VAPA Vesicle-associated membrane protein-associated protein A, Homo sapiens (entries 1 to 240 of 1204)

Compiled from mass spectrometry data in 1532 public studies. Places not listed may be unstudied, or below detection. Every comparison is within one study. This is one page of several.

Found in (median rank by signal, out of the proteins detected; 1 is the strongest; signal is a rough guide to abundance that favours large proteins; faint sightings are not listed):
* OV231 cells [#74 of 7200 (1 study)]
* pericytes (Homo sapiens with Severe acute respiratory syndrome coronavirus 2) [#120 of 6500 (1 study)]
* pericytes (Homo sapiens with Human immunodeficiency virus 1 with Severe acute respiratory syndrome coronavirus 2) [#130 of 6500 (1 study)]
* esophageal epithelium [#85 of 2500 (1 study)]
* neurons [#130 of 5800 (1 study)]
* double-positive cells [#140 of 5800 (1 study)]
* induced hepatocytes [#140 of 5900 (1 study)]
* PEO1 cells [#160 of 6300 (1 study)]
* OE19 cells [#120 of 3200 (1 study)]
* valve interstitial cells [#190 of 7600 (1 study)]
* N/TERT-1 keratinocytes [#190 of 6900 (1 study)]
* astrocytes (Homo sapiens with Human immunodeficiency virus 1 with Severe acute respiratory syndrome coronavirus 2) [#170 of 5600 (1 study)]
* Huh7 cells (Homo sapiens with MERS coronavirus) [#190 of 6900 (1 study)]
* cholangiocytes [#220 of 7500 (1 study)]
* OV81.2 cells [#220 of 7200 (1 study)]
* ERα-CALUX cells [#190 of 4700 (1 study)]
* SET-2 cells [#220 of 5900 (1 study)]
* NUGC-4 cells [#140 of 2300 (1 study)]
* anterior lens capsule [#220 of 5500 (1 study)]
* Panc 10.05 cells [#220 of 5500 (1 study)]
* astrocytes (Homo sapiens with Severe acute respiratory syndrome coronavirus 2) [#230 of 5600 (1 study)]
* intestinal organoid monolayers (Homo sapiens with microbial community) [#240 of 6300 (1 study)]
* granulosa cells [#190 of 4000 (4 studies, 140 to 320)]
* pericytes [#250 of 6500 (1 study)]
* Calu-3 cells [#270 of 7400 (2 studies, 200 to 350)]
* telencephalic organoids [#240 of 5900 (1 study)]
* HSC-6 cells [#180 of 3200 (1 study)]
* bile duct [#220 of 4600 (1 study)]
* OCI-Ly1 cells [#290 of 7900 (1 study)]
* RH36 cells [#220 of 4300 (1 study)]
* H441 cells [#290 of 7600 (3 studies, 160 to 450)]
* DU145 cells [#270 of 6200 (2 studies, 220 to 310)]
* proximal tubular epithelial cells [#270 of 6400 (1 study)]
* Ewing sarcoma cells [#290 of 7300 (1 study)]
* endothelial colony forming cells [#310 of 8300 (1 study)]
* Hs 578T cells [#260 of 5800 (1 study)]
* UT-7 cells [#270 of 5900 (1 study)]
* SCC-25 cells [#200 of 3300 (1 study)]
* motor cortex [#190 of 3000 (1 study)]
* cultured adipocytes [#280 of 6000 (1 study)]
* H460 cells [#250 of 4800 (2 studies, 100 to 400)]
* Huh7 cells (Homo sapiens with SARS coronavirus) [#300 of 6500 (1 study)]
* pluripotent stem cell-derived neurons [#240 of 4100 (1 study)]
* HSMM-C3 cells [#240 of 4100 (1 study)]
* TEX cells [#310 of 6800 (1 study)]
* HEL92.1.7 cells [#290 of 5800 (1 study)]
* pancreatic ductal adenocarcinoma xenograft (Homo sapiens with Mus musculus) [#200 of 2800 (1 study)]
* EBC-1 cells [#270 of 5000 (2 studies, 140 to 390)]
* SQ20B cells [#220 of 3200 (1 study)]
* hESC-derived organoids [#330 of 7200 (1 study)]
* bronchial epithelial cells (Homo sapiens with Severe acute respiratory syndrome-related coronavirus) [#290 of 5400 (1 study)]
* Merkel cell carcinoma xenograft tumor (Homo sapiens with Mus musculus) [#400 of 11000 (1 study)]
* gastric cancer cell lines [#340 of 7500 (1 study)]
* bronchial epithelial cells (Homo sapiens with Severe acute respiratory syndrome coronavirus 2) [#290 of 5400 (1 study)]
* Calu-3 cells (Homo sapiens with Severe acute respiratory syndrome coronavirus 2) [#360 of 7400 (4 studies, 300 to 430)]
* limbal epithelial stem cells [#270 of 4100 (1 study)]
* pheochromocytoma cells [#260 of 3600 (1 study)]
* type 2 skeletal muscle fibers [#190 of 1900 (1 study)]
* Huh7 cells (Homo sapiens with Severe acute respiratory syndrome coronavirus 2) [#330 of 5900 (2 studies, 320 to 340)]
* ML-2 cells [#330 of 5800 (1 study)]
* iPSC-derived macrophages [#300 of 4500 (4 studies, 200 to 460)]
* MRC-5 cells (Homo sapiens with Simian adenovirus Y25 with Severe acute respiratory syndrome coronavirus 2) [#340 of 5900 (1 study)]
* cerebral cortex [#330 of 5500 (5 studies, 190 to 620)]
* Huh7 cells [#360 of 6500 (14 studies, middle half 250 to 470)]
* AC16 cells [#360 of 6500 (2 studies, 270 to 450)]
* CuFi-5 cells [#270 of 3700 (1 study)]
* nasal epithelium ALI culture [#300 of 4300 (1 study)]
* dentate gyrus [#320 of 4900 (1 study)]
* BLM cells [#400 of 7700 (1 study)]
* prostate cancer organoids [#380 of 7100 (1 study)]
* stem cell-derived islets [#310 of 4700 (1 study)]
* GAMG cells [#390 of 7000 (2 studies, 230 to 550)]
* K562 cells [#360 of 5900 (23 studies, middle half 250 to 570)]
* microglia [#400 of 7200 (1 study)]
* HCCLM3 cells [#360 of 5800 (1 study)]
* brain endothelial cells [#440 of 8500 (1 study)]
* fibroblasts (Homo sapiens with Human betaherpesvirus 5) [#400 of 6900 (1 study)]
* AC16 cells (Homo sapiens with Severe acute respiratory syndrome coronavirus 2) [#320 of 4400 (1 study)]
* nasal epithelium ALI culture (Homo sapiens with Severe acute respiratory syndrome coronavirus 2) [#320 of 4300 (1 study)]
* liver endothelial cells [#440 of 8400 (1 study)]
* JSQ-3 cells [#280 of 3300 (1 study)]
* prostate cancer cells [#410 of 7100 (3 studies, 390 to 680)]
* HFF-1 cells (Homo sapiens with Monkeypox virus) [#270 of 3000 (1 study)]
* cardiac endothelial cells [#450 of 8400 (1 study)]
* kidney endothelial cells [#460 of 8500 (1 study)]
* urothelial cells [#430 of 7500 (1 study)]
* HEL cells [#370 of 5500 (1 study)]
* HFE145 cells [#240 of 2400 (1 study)]
* blood outgrowth endothelial cells [#450 of 8300 (1 study)]
* lung endothelial cells [#460 of 8500 (1 study)]
* OVCAR-3 cells [#430 of 7300 (3 studies, 47 to 620)]
* kidney tubular epithelial cells [#480 of 9200 (1 study)]
* HCC827 cells [#340 of 4500 (2 studies, 180 to 500)]
* OKF6/TERT1 cells [#330 of 4100 (1 study)]
* urothelial cells (Homo sapiens with BK polyomavirus) [#440 of 7500 (1 study)]
* CD4+ CAR-T cells [#360 of 5100 (1 study)]
* BeWo b30 cells [#330 of 4000 (1 study)]
* glioma stem cells [#440 of 7000 (3 studies, 260 to 550)]
* dorsolateral prefrontal cortex [#280 of 2800 (1 study)]
* LS180 cells [#550 of 11000 (1 study)]
* 143B cells [#360 of 4500 (1 study)]
* JHOC-5 cells [#440 of 6900 (2 studies, 360 to 520)]
* MDA-MB-468 cells [#400 of 5600 (5 studies, 240 to 460)]
* OMM2.3 cells [#310 of 3300 (1 study)]
* LPS141 cells [#440 of 6600 (1 study)]
* RD cells [#470 of 7700 (2 studies, 340 to 600)]
* SW1990 cells [#450 of 7000 (1 study)]
* A549-ACE2 cells (Homo sapiens with Severe acute respiratory syndrome coronavirus 2) [#410 of 5700 (3 studies, 300 to 1000)]
* hippocampal graft (Homo sapiens with Mus musculus) [#480 of 7600 (1 study)]
* HFFF-TERT fibroblasts (Homo sapiens with Human betaherpesvirus 5) [#460 of 7000 (2 studies, 430 to 490)]
* NCI-H929 cells [#510 of 8500 (1 study)]
* SEM cells [#500 of 8100 (1 study)]
* NCI-H660 cells [#540 of 9500 (1 study)]
* HCC38 cells [#170 of 960 (1 study)]
* iPSC-derived astrocytes [#460 of 6800 (4 studies, 230 to 820)]
* A549-ACE2 cells (Homo sapiens with Severe acute respiratory syndrome-related coronavirus) [#420 of 5700 (1 study)]
* Mono-Mac-6 cells [#430 of 6000 (1 study)]
* blood [#320 of 3400 (1 study)]
* HT-29 cells [#470 of 7100 (6 studies, 280 to 960)]
* BT-20 cells [#430 of 6000 (2 studies, 230 to 640)]
* cultured cancer cells [#520 of 8300 (1 study)]
* cortical organoids [#390 of 4800 (5 studies, 230 to 1100)]
* leukemic stem/progenitor cells [#500 of 7800 (1 study)]
* pancreatic cancer cells [#450 of 6300 (3 studies, 250 to 740)]
* SKOV3-IP1 cells [#450 of 6300 (1 study)]
* hTERT-BJ-5ta fibroblasts [#280 of 2300 (1 study)]
* RC-K8 cells [#510 of 7800 (1 study)]
* PL-21 cells [#440 of 5700 (1 study)]
* urothelial tumoroids [#360 of 3800 (1 study)]
* bone marrow mesenchymal stromal cells [#410 of 4800 (2 studies, 350 to 460)]
* LX-2 cells [#500 of 7300 (2 studies, 360 to 630)]
* liver sinusoidal endothelial cells [#490 of 6800 (1 study)]
* MM6 cells [#460 of 5900 (1 study)]
* Huh1 cells [#450 of 5900 (2 studies, 260 to 640)]
* U937 cells [#440 of 5400 (6 studies, 280 to 710)]
* H1944 cells [#310 of 2700 (1 study)]
* A549-ACE2 cells [#450 of 5700 (3 studies, 300 to 1000)]
* HFF-1 cells (Homo sapiens with Human betaherpesvirus 5) [#430 of 5100 (1 study)]
* OVCAR-8 cells [#470 of 6000 (3 studies, 220 to 790)]
* ME-1 cells [#460 of 5800 (1 study)]
* AMO-1 cells [#380 of 3900 (2 studies, 280 to 480)]
* KGN cells [#390 of 4100 (3 studies, 190 to 420)]
* iPSC-derived myoblasts [#460 of 5700 (1 study)]
* interventricular septum [#450 of 5400 (1 study)]
* iPSC-derived cardiac cells [#510 of 6800 (1 study)]
* type 1 skeletal muscle fibers [#270 of 1900 (1 study)]
* meibomian gland carcinoma cells [#380 of 3800 (1 study)]
* urothelial tumor cells [#380 of 3700 (1 study)]
* platelets [#350 of 3100 (7 studies, 280 to 2400)]
* ES-2 cells [#430 of 4800 (1 study)]
* AML cells [#480 of 6000 (3 studies, 430 to 940)]
* VL-17A cells [#490 of 6100 (1 study)]
* induced neurons [#480 of 5900 (5 studies, 170 to 1200)]
* amnion [#290 of 2100 (1 study)]
* frontal lobe [#340 of 3000 (1 study)]
* HK-2 cells (Homo sapiens with Severe acute respiratory syndrome coronavirus 2) [#410 of 4300 (1 study)]
* NCI-H23 cells [#460 of 5400 (2 studies, 160 to 770)]
* MKN45 cells [#310 of 2400 (1 study)]
* A431 cells [#500 of 6200 (4 studies, 340 to 750)]
* MM.1S cells [#480 of 5600 (8 studies, middle half 350 to 920)]
* enteroids [#500 of 6300 (1 study)]
* PC-3 cells [#480 of 5800 (10 studies, middle half 380 to 580)]
* OECM-1 cells [#520 of 6700 (1 study)]
* iPSC-derived neuronal cells [#560 of 7600 (1 study)]
* PLB-985 cells [#490 of 5900 (1 study)]
* right atrium [#470 of 5200 (2 studies, 300 to 630)]
* hCMEC/D3 cells [#480 of 5500 (2 studies, 210 to 740)]
* fibroblasts (Homo sapiens with Murine respirovirus) [#550 of 7300 (1 study)]
* H226 cells [#360 of 3100 (1 study)]
* HFFF-TERT fibroblasts (Homo sapiens with human cytomegalovirus) [#490 of 5800 (1 study)]
* MFM223 and MDA-MB-231 cells [#540 of 6900 (1 study)]
* perirhinal cortex [#460 of 4900 (1 study)]
* iPSC-derived midbrain dopaminergic neurons [#540 of 6800 (2 studies, 400 to 670)]
* LGG275 astrocytoma cells [#470 of 5300 (1 study)]
* brain organoids (Homo sapiens with Oropouche virus) [#470 of 5200 (1 study)]
* aortic endothelial cells [#510 of 6100 (2 studies, 400 to 620)]
* 1321N1 cells [#680 of 11000 (1 study)]
* renal proximal tubular epithelial cells [#570 of 7500 (1 study)]
* EGI-1 cells [#500 of 5800 (1 study)]
* low-grade serous ovarian carcinoma cell lines [#480 of 5500 (1 study)]
* SW480 cells [#530 of 6500 (9 studies, middle half 400 to 630)]
* 2-cell embryo [#510 of 6100 (1 study)]
* SK-N-SH cells (Homo sapiens with Severe acute respiratory syndrome coronavirus 2) [#450 of 4600 (1 study)]
* JJN-3 cells [#610 of 8400 (1 study)]
* CaOV3 cells [#470 of 5000 (1 study)]
* HepG2 cells [#520 of 6000 (20 studies, middle half 390 to 650)]
* H1299 cells [#570 of 7300 (3 studies, 400 to 590)]
* testis [#410 of 3900 (2 studies, 340 to 490)]
* oral squamous cell carcinoma [#450 of 4600 (1 study)]
* aortic smooth muscle cells [#480 of 5300 (1 study)]
* hepatic stellate cells [#540 of 6400 (1 study)]
* KMS-34 cells [#460 of 4700 (1 study)]
* pancreatic β-like cell spheroids [#330 of 2400 (1 study)]
* Jurkat cells [#510 of 5600 (19 studies, middle half 430 to 970)]
* acute myeloid leukemia cells [#440 of 4300 (1 study)]
* premotor cortex [#410 of 3700 (1 study)]
* A549 cells (Homo sapiens with Simian adenovirus Y25 with Severe acute respiratory syndrome coronavirus 2) [#540 of 6400 (1 study)]
* HGEK-16 gingival keratinocytes (Homo sapiens with Aggregatibacter aphrophilus) [#390 of 3300 (1 study)]
* NCI-H1568 cells [#580 of 7200 (1 study)]
* HMy2.C1R cells [#600 of 7700 (1 study)]
* mobilized peripheral blood CD34+ cells [#620 of 8300 (1 study)]
* HMC3 cells [#610 of 8100 (2 studies, 240 to 980)]
* renal proximal tubular epithelial cells (Homo sapiens with BK polyomavirus) [#590 of 7500 (1 study)]
* SKM-1 cells [#530 of 6000 (1 study)]
* entorhinal cortex [#480 of 4800 (1 study)]
* iPSC-derived astrocytes (Homo sapiens with JC polyomavirus) [#600 of 7600 (1 study)]
* dermal microvascular endothelial cells [#560 of 6700 (2 studies, 380 to 750)]
* lung tumor [#480 of 4700 (5 studies, 360 to 1200)]
* articular chondrocytes [#440 of 4000 (2 studies, 350 to 530)]
* MUTZ-3 cells [#450 of 4200 (1 study)]
* giant cell tumor of bone cells [#580 of 7000 (1 study)]
* iPSC-derived cortical neurons [#510 of 5500 (2 studies, 380 to 640)]
* DAOY cells [#540 of 5900 (2 studies, 490 to 580)]
* neural stem cells [#640 of 8400 (2 studies, 420 to 860)]
* HD-MB03 cells [#460 of 4300 (2 studies, 370 to 550)]
* HGEK-16 gingival keratinocytes (Homo sapiens with Aggregatibacter actinomycetemcomitans) [#400 of 3300 (1 study)]
* peripheral blood leukocytes [#440 of 4100 (1 study)]
* AGS cells [#510 of 5300 (3 studies, 440 to 920)]
* MD55A3 cells [#610 of 7700 (1 study)]
* N/TERT keratinocytes [#480 of 4700 (1 study)]
* A549-hACE2 cells [#580 of 6700 (1 study)]
* monocyte-derived macrophages [#440 of 3900 (10 studies, middle half 350 to 610)]
* fibroblasts (Homo sapiens with human cytomegalovirus) [#570 of 6600 (1 study)]
* NIH:OVCAR-3 cells [#500 of 4900 (1 study)]
* MOLM-13 cells [#490 of 4800 (4 studies, 340 to 540)]
* SIG-M5 cells [#540 of 5800 (1 study)]
* neural progenitor cells [#570 of 6500 (4 studies, 230 to 990)]
* OPM-2 cells [#640 of 8100 (1 study)]
* HL-60 cells [#490 of 4600 (6 studies, 310 to 2600)]
* THP-1 cells (Homo sapiens with Semliki Forest virus) [#500 of 4900 (1 study)]
* A549-hACE2 cells (Homo sapiens with Severe acute respiratory syndrome coronavirus 2) [#590 of 6700 (1 study)]
* Ishikawa cells [#530 of 5400 (2 studies, 380 to 680)]
* U1 cells (Homo sapiens with Human immunodeficiency virus 1) [#580 of 6400 (1 study)]
* pancreatic neuroendocrine neoplasm [#600 of 7000 (1 study)]
* luminal progenitor cells [#550 of 5800 (1 study)]
* liver spheroids [#440 of 3700 (2 studies, 380 to 500)]
* adrenal gland [#580 of 6300 (3 studies, 460 to 900)]
* SK-MEL-239 cells [#500 of 4700 (1 study)]
* C3A cells [#430 of 3400 (1 study)]
* THP-1 cells (Homo sapiens with Mycobacterium marinum) [#400 of 3100 (1 study)]